Title: Os11g0482100, Os11g0482100 protein in Oryza sativa

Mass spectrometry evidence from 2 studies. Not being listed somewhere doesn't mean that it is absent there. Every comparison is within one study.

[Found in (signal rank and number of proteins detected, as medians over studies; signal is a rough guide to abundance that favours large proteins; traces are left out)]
- seedling	#2600 of 4200 (1 study)
- shoot	#2600 of 4300 (1 study)
- shoot (Oryza sativa with Rhizoctonia solani)	#2700 of 4300 (1 study)